Tmem165 (Putative divalent cation/proton antiporter TMEM165), Mus musculus

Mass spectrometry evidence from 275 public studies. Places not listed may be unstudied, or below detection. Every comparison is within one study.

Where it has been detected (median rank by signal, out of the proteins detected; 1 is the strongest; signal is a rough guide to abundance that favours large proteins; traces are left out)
liver-recruited macrophages	no. 800 of 4600 (1 study)
gonadal white adipocytes	no. 1200 of 7600 (1 study)
hepatoma cells	no. 1300 of 8600 (1 study)
lung adenocarcinoma cells	no. 1100 of 5500 (1 study)
colon epithelium (Mus musculus with Citrobacter rodentium)	no. 1300 of 6300 (1 study)
calvarial osteoblasts	no. 1200 of 4800 (1 study)
cardiac outflow tract	no. 1400 of 6200 (1 study)
Hoxb8-derived neutrophils	no. 1200 of 3900 (1 study)
lacrimal gland	no. 780 of 1500 (1 study)
dorsal root ganglion	no. 2000 of 8800 (2 studies, 1900 to 2000)
cultured microglia	no. 1800 of 7000 (1 study)
bone marrow-derived dendritic cells	no. 1200 of 3200 (1 study)
intestinal epithelial cells	no. 1900 of 7300 (1 study)
KP-1 cells	no. 1400 of 3600 (1 study)
spinal cord macrophages	no. 2100 of 8400 (1 study)
hematopoietic progenitor cells	no. 1900 of 6600 (1 study)
IMG microglial cells	no. 2000 of 7700 (2 studies, 1600 to 2400)
C2C12 cells	no. 1800 of 6100 (2 studies, 1000 to 2600)
MutuDC cells	no. 1900 of 6400 (1 study)
Paneth cells	no. 1600 of 4600 (1 study)
pancreatic islets	no. 2100 of 7200 (4 studies, 1200 to 2700)
embryo head	no. 2100 of 7400 (1 study)
Paneth cells (Mus musculus with Salmonella enterica)	no. 1700 of 4600 (1 study)
oocytes	no. 1600 of 3600 (2 studies)
full-grown oocytes	no. 1600 of 3800 (2 studies, 1400 to 1900)
oocytes and preimplantation embryos	no. 1400 of 2600 (1 study)
lung fibroblasts	no. 2200 of 7100 (1 study)
NCU10K cells	no. 1600 of 3600 (1 study)
ovary	no. 2400 of 7900 (1 study)
fetal liver HSPCs	no. 1500 of 3300 (1 study)
small intestine epithelium	no. 1900 of 4900 (1 study)
sciatic nerve	no. 2300 of 7000 (3 studies, 2300 to 4400)
lineage-negative bone marrow cells	no. 1700 of 4000 (1 study)
MEF cells	no. 2000 of 5100 (1 study)
2-cell embryo	no. 1300 of 2200 (1 study)
1-cell embryo	no. 1400 of 2500 (1 study)
sublingual gland	no. 1800 of 3900 (1 study)
pancreas	no. 2500 of 7400 (2 studies, 1800 to 3100)
colon epithelial cells	no. 2000 of 4700 (5 studies, 1700 to 2600)
Hoxb8 progenitor cells	no. 2000 of 4800 (1 study)
J774A.1 cells	no. 2200 of 5900 (1 study)
embryonic fibroblasts	no. 2300 of 6400 (18 studies, middle half 2000 to 2700)
GT1-7 cells	no. 1800 of 3700 (1 study)
alveolar macrophages	no. 1900 of 4000 (1 study)
blood progenitor cells	no. 2700 of 8300 (1 study)
lymph node fibroblastic reticular cells	no. 1600 of 2800 (1 study)
immortalized bone marrow-derived macrophages	no. 2400 of 6300 (1 study)
pancreatic cancer cells	no. 2600 of 7100 (1 study)
pericytes	no. 2200 of 5000 (1 study)
BV-2 cells	no. 2400 of 6200 (3 studies, 2000 to 2800)
cancer-associated fibroblasts	no. 2300 of 5500 (1 study)
submandibular gland	no. 1900 of 3900 (1 study)
thoracic aorta	no. 2800 of 7900 (1 study)
cortical cultures	no. 2100 of 4200 (1 study)
bone marrow neutrophils	no. 2100 of 4100 (2 studies, 1600 to 2500)
lung neutrophils	no. 2000 of 4000 (2 studies, 1900 to 2100)
Pfa1 cells	no. 2100 of 4100 (1 study)
tail tendon	no. 1600 of 2300 (1 study)
head	no. 2500 of 5800 (1 study)
forebrain	no. 2900 of 7600 (1 study)
paw skin	no. 2700 of 6900 (2 studies, 1300 to 4200)
mIMCD3 cells	no. 2400 of 5400 (1 study)
γδT17 cells	no. 2600 of 6100 (1 study)
Hepa 1-6 cells	no. 2600 of 6100 (2 studies, 1100 to 4100)
splenic red pulp macrophages	no. 2700 of 6400 (1 study)
lung	no. 3000 of 7700 (6 studies, 2000 to 4500)
LM3 cells	no. 2600 of 5800 (1 study)
embryo	no. 2500 of 5400 (2 studies, 2400 to 2600)
large intestine	no. 2900 of 7300 (1 study)
cortical neurons	no. 2800 of 6500 (4 studies, 2100 to 4000)
cortical cultures (Mus musculus with Human alphaherpesvirus 1)	no. 2200 of 4100 (1 study)
intestinal organoids	no. 2300 of 4400 (2 studies, 1800 to 2900)
Th17 cells	no. 2000 of 3100 (1 study)
NIH-3T3 cells	no. 2600 of 5300 (4 studies, 1600 to 2700)
epididymal white adipose tissue	no. 2700 of 5900 (2 studies, 2400 to 3000)
KPK cells	no. 2200 of 3700 (1 study)
peritoneal macrophages	no. 3000 of 6800 (1 study)
Neuro-2a cells	no. 3100 of 7200 (2 studies)
spinal cord neural stem cells	no. 2700 of 5400 (1 study)
bEnd.3 cells	no. 2700 of 5300 (2 studies, 2300 to 3100)
4-cell embryo	no. 2200 of 3600 (2 studies, 1300 to 3200)
neural stem cells	no. 2400 of 4000 (3 studies, 1700 to 2400)
muscle stem cells	no. 2900 of 5900 (2 studies, 2300 to 3500)
RAW264.7 cells	no. 2700 of 5300 (3 studies, 2400 to 3100)
pancreatic cancer organoids	no. 2700 of 5100 (1 study)
3T3-L1 adipocytes	no. 2100 of 3000 (1 study)
late 2-cell embryo	no. 2800 of 5200 (2 studies, 2500 to 3000)
bone marrow monocytes	no. 2400 of 4100 (1 study)
AML cells	no. 2900 of 5600 (1 study)
late 1-cell embryo	no. 2800 of 5200 (2 studies, 2600 to 3000)
bone marrow-derived macrophages	no. 3100 of 6300 (6 studies, 2400 to 4000)
small cell lung cancer cells	no. 3000 of 5700 (1 study)
B16-F10 cells	no. 3400 of 7400 (1 study)
round spermatids	no. 2900 of 5200 (1 study)
heart	no. 2600 of 4200 (3 studies, 1100 to 4700)
brain endothelial cells	no. 2900 of 5500 (3 studies, 2500 to 3700)
ML-1 cells	no. 3300 of 7000 (1 study)
osteoclasts	no. 2300 of 3400 (1 study)
retina	no. 3200 of 6500 (4 studies, 3000 to 4200)
tenocytes	no. 3200 of 6200 (1 study)
BMA3.1A7 cells	no. 3000 of 5500 (1 study)
posterior presomitic mesoderm	no. 3500 of 7400 (1 study)
C2C12 myotubes	no. 2500 of 3800 (3 studies, 2400 to 3900)
glomerular endothelial cells	no. 2600 of 4000 (1 study)
microglia	no. 3300 of 6500 (6 studies, 1100 to 6600)
embryonic stem cells	no. 2900 of 5000 (15 studies, middle half 2400 to 3400)
mini-oocytes	no. 3200 of 6000 (1 study)
fibroblasts	no. 3300 of 6400 (2 studies, 2200 to 4300)
liver endothelial cells	no. 2600 of 4100 (1 study)
hippocampal neurons	no. 3700 of 8000 (1 study)
aorta	no. 2900 of 4800 (1 study)
pancreatic epithelial cells	no. 3000 of 5400 (1 study)
CD4+ T cells	no. 3600 of 7200 (4 studies, 2800 to 4600)
MII oocytes	no. 3000 of 5200 (3 studies, 1400 to 3100)
kidney medullary cells	no. 2700 of 4200 (1 study)
neural retina	no. 3300 of 6200 (2 studies, 3000 to 3600)
cytotoxic T cells	no. 3400 of 6600 (5 studies, 2100 to 3700)
CLU177 cells	no. 2700 of 4100 (1 study)
spinal cord stem cell cultures	no. 3700 of 7700 (1 study)
kidney glomerulus	no. 4000 of 8800 (1 study)
CD8+ T cells	no. 3500 of 6800 (10 studies, middle half 3100 to 4000)
spleen	no. 3700 of 7500 (5 studies, 2900 to 4300)
activated CD4+ T cells	no. 3000 of 4800 (1 study)
stomach	no. 3800 of 7700 (3 studies, 2900 to 4500)
kidney	no. 3700 of 7100 (6 studies, 2000 to 4300)
somites	no. 3800 of 7500 (1 study)
colon	no. 3900 of 8200 (4 studies, 1900 to 4100)
naive CD8+ T cells	no. 2800 of 4300 (1 study)
brain	no. 3900 of 8100 (2 studies, 3600 to 4200)
thymus	no. 3900 of 7900 (2 studies, 2900 to 4800)
gastric epithelial cells	no. 2900 of 4400 (1 study)
peritoneal mast cells	no. 3000 of 4700 (1 study)
gastruloids	no. 3100 of 5000 (1 study)
anterior presomitic mesoderm	no. 3900 of 7500 (1 study)
embryonic cerebral cortex	no. 3500 of 6200 (2 studies, 3000 to 4000)
peritoneal exudate cells	no. 3100 of 4700 (1 study)
proximal colon	no. 3500 of 5900 (1 study)
macrophages	no. 3400 of 5500 (2 studies, 3200 to 3500)
MIN6 cells	no. 4200 of 8300 (1 study)
visceral adipose tissue	no. 4300 of 8700 (1 study)
primary neurons	no. 4400 of 9200 (1 study)
T cells	no. 4000 of 7400 (1 study)
small intestine	no. 3900 of 6900 (1 study)
Ba/F3 cells	no. 3500 of 5700 (1 study)
podocytes	no. 4100 of 7400 (1 study)
testis	no. 4300 of 7800 (4 studies, 4000 to 4600)
kidney tubules	no. 4000 of 6600 (1 study)
distal colon	no. 3800 of 6000 (1 study)
hippocampus	no. 3600 of 5300 (1 study)
CGR8 cells	no. 3900 of 6000 (1 study)
subcutaneous adipose tissue	no. 4700 of 8700 (1 study)
glomerulus	no. 4300 of 7200 (2 studies, 2800 to 5800)
lymph node T cells	no. 4300 of 7000 (1 study)
blood myeloid cells	no. 4000 of 6000 (1 study)
Th2 cells	no. 4400 of 7100 (1 study)
glomeruli	no. 5200 of 9700 (1 study)
activated B cells	no. 4700 of 7800 (2 studies, 3500 to 5800)
pluripotent stem cells	no. 4500 of 7000 (1 study)
ileum	no. 4300 of 6100 (1 study)
bone marrow	no. 4900 of 7600 (2 studies, 3600 to 6200)
liver sinusoidal endothelial cells	no. 4500 of 6500 (1 study)
liver	no. 4900 of 7400 (7 studies, 2300 to 5200)
brown adipose tissue	no. 5200 of 7900 (1 study)
spermatogonia	no. 5000 of 7300 (1 study)
B cells	no. 5200 of 7500 (1 study)

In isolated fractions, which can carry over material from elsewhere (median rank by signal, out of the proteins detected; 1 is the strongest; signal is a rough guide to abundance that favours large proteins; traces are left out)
COPI vesicles	no. 120 of 560 (1 study)
dental epithelium, cytoplasm	no. 180 of 790 (1 study)
splenic dendritic cells, plasma membrane	no. 370 of 1400 (1 study)
frontal cortex, synaptosomes	no. 650 of 3000 (1 study)
C2C12 cells, cytoplasm	no. 1100 of 6900 (1 study)
dental epithelium, nucleus	no. 600 of 2000 (1 study)
small intestinal epithelial cells, membranes	no. 1100 of 6400 (1 study)
C2C12 cells, nucleus	no. 1100 of 5800 (1 study)
brain microvessels, microvascular fragments	no. 2000 of 9100 (1 study)
bone marrow, membranes	no. 2400 of 8500 (1 study)

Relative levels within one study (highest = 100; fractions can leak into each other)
cultured microglia 100, BV-2 cells 56, microglia 32
kidney 100, brain 80, liver 55
lung 100, stomach 94, large intestine 91, bone marrow 63, down to brain 19
paw skin 100, dorsal root ganglion 60, dorsal spinal cord 17, sciatic nerve 10
fractions of neural stem cells: whole 100, nucleus 61, cytosol 32
fractions of 4T1 cells: 2800 g pellet 100, motile vesicles 67, blebbisomes 35, small extracellular vesicles 21, down to large extracellular vesicles 20

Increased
aorta arch of adult male Ldlr-/- mice | high-fat diet vs normal chow diet | 1.9× (n=5)
primary B cells from mouse lymph nodes, activated in culture | LPS + IL-4 stimulation vs naive | 6.5× (n=3)
primary B cells from mouse lymph nodes | activated vs naive | 2.8× (n=3)
CD19+ B cells sorted from lymph nodes of adult C57BL/6 mice | LPS and IL-4 (24 h) vs naive | 1.9× (n=3)
B cells purified from lymph nodes of adult C57BL/6 mice | anti-CD40 (40 h) vs naive | 2.6× (n=3)
B cells purified from lymph nodes of adult C57BL/6 mice | anti-CD40 + IL-4 (40 h) vs naive | 2.2× (n=3)
B cells purified from lymph nodes of adult C57BL/6 mice | anti-IgM (40 h) vs naive | 2.6× (n=3)
B cells purified from lymph nodes of adult C57BL/6 mice | anti-IgM + anti-CD40 (40 h) vs naive | 2.6× (n=3); this study has 2 more such comparisons
CD8+ T cells from wild-type mice | CD3/CD28 stimulation for 48 h vs not stimulated, Foxk1 knockout | 2× (n=4)
EpCAM+ colonic epithelial cells sorted from distal colon of C57BL/6 mice | wild-type C. rodentium-attached cells (6 dpi) vs uninfected | 1.8× (n=3)
EpCAM+ colonic epithelial cells sorted from distal colon of C57BL/6 mice | CRM12 C. rodentium-attached cells (6 dpi) vs uninfected | 1.7× (n=3)
in vitro activated cytotoxic T lymphocytes from mouse, maintained in IL-2 | Usp30 knockout vs wild type, both restimulated with anti-CD3 for 4.5 h | 1.6× (n=4)
mouse embryonic fibroblasts and early iPSC colonies during reprogramming with Yamanaka factors | CYLD-deficient vs wild-type, day 3 of reprogramming | 1.8× (n=3)
immortalized mouse embryonic fibroblasts | Clpp knockout plus Lonp1 knockdown vs control | quantified only in CLPP KO + LONP1 KD (n=3)
immortalized mouse embryonic fibroblasts | Lonp1 siRNA knockdown vs non-targeting siRNA, both in Clpp knockout cells | quantified only in CLPP KO + LONP1 KD (n=3)
epiblast-like cells differentiated for 48 h from mouse J1 embryonic stem cells vs naive mouse J1 embryonic stem cells cultured in 2i/LIF | epiblast-like cells (48 h differentiation) vs naive embryonic stem cells, both wild type | 1.9× (n=3)
epididymal visceral white adipose tissue of mice | 8 weeks high-fat diet vs 8 weeks regular chow | 6× (n=5)
epididymal visceral white adipose tissue of mice | 4 weeks high-fat diet then 4 weeks chow vs 8 weeks regular chow | 9.2× (n=5)
neutrophils differentiated from mouse Hoxb8 cells for 4 days vs mouse Hoxb8 cell-derived progenitors, before differentiation | day 4 neutrophils vs day 0 progenitors, control cells | 1.9× (n=3)
Slc33a1 knockout KPK mouse lung cancer cells | Slc33a1 knockout with empty vector vs Slc33a1 cDNA add-back | 1.6× (n=3)
liver of male C57BL/6 mice | CCl4 vs olive oil control | 1.7× (n=3)
liver of mice | advanced NASH (fibrotic) vs normal | 1.8× (n=8)
cytoplasmic fraction of livers from 3-month-old C57BL/6 mice | hepatocyte-specific Atg7 knockout vs control | 27×
liver of adult male CD2F1 mice | C26 tumour-bearing cachexia vs PBS control, both vehicle-treated | 1.8× (n=4)
cultured primary mouse mast cells | IgE, IL-4 and IL-33 vs untreated | 1.9× (n=4)
oocytes isolated from mouse ovaries | postnatal day 5 vs day 2 | 2.5× (n=6)
oocytes isolated from mouse ovaries | postnatal day 10 vs day 5 | 1.5× (n=6)
islets of Langerhans from young adult mice | beta-cell Atg7 knockout vs littermate control | 2× (n=3)
back skin of adult mice | imiquimod with vehicle gel vs vehicle gel only | 1.5× (n=6)

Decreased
primary B cells from mouse lymph nodes | MYCi361 vs untreated, both activated | 2× (n=3)
splenic CD23+ B cells from mice, purified and stimulated in vitro | TLR9 ligand added vs none, in wild-type B cells stimulated with anti-IgM and anti-CD40 | 1.5× (n=4)
splenic CD23+ B cells from mice, purified and stimulated in vitro | TLR9 ligand added vs none, in Rock1 knockout B cells stimulated with anti-IgM and anti-CD40 | 1.6× (n=4)
brain of C57BL/6J mice | 4 weeks vs 1 week of age | 1.9× (n=9)
mouse embryonic stem cells (E14TG2a) differentiated towards epiblast-like cells | 72 h of epiblast-like cell induction vs untreated | 1.6× (n=4)
mouse E14Tg2a embryonic stem cells | 2iL to serum/LIF for 3 days vs 2iL | 1.6× (n=3)
ileum of mice | treated vs untreated | 1.7× (n=8)
immortalized mouse macrophages with CRISPR MARCKS knockout | LPS (24 h) vs untreated, in MARCKS knockout cells | 1.8× (n=3)
kidney of C57BL/6J mice | 4 weeks vs 1 week of age | 2.7× (n=10)
liver of male C57BL/6 mice | NPLC0393 vs no NPLC0393, both with CCl4 | 1.5× (n=3)
liver of C57BL/6J mice | 4 weeks vs 1 week of age | quantified only in 1 week (n=10)
allograft tumors of mouse melanoma cells grown in C57BL/6 mice | Ndufs4 knockout vs non-targeting control | 1.7× (n=4)
oocyte-like cells (mini-oocytes) induced in culture from mouse embryonic stem cells vs fully grown oocytes collected from ovaries of mice | 4F mini-oocytes (day 21) vs in vivo fully grown oocytes | 2.6× (n=3)
oocyte-like cells (mini-oocytes) induced in culture from mouse embryonic stem cells vs fully grown oocytes collected from ovaries of mice | 8F mini-oocytes (day 21) vs in vivo fully grown oocytes | 2.5× (n=3)
sciatic nerve of C57BL/6J mice | 14-week-old vs 4-week-old females | 2× (n=3)

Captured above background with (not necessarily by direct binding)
lysosome immunoprecipitates from liver of adult mice | LysoTag (L+) lysosome IP vs control (L-) IP | 78× (n=3)

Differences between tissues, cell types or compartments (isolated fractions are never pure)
extracellular vesicles from mouse 4T1 breast cancer cells | MoVes vs small EVs | 3.5× higher (n=3)
extracellular vesicles from mouse 4T1 breast cancer cells | MoVes vs large EVs | 2.8× higher (n=3)
Mus musculus | brain capillary fraction vs whole brain lysate | 2.7× higher (n=4)
Mus musculus | dorsal spinal cord vs dorsal root ganglia | 3.3× lower (n=6)
Mus musculus | liver vs brain | 1.5× lower (n=2)
mouse neural stem cells | nucleus vs whole cell input | 1.6× lower (n=4)
mouse neural stem cells | nucleus vs cytosol | 1.7× higher (n=4)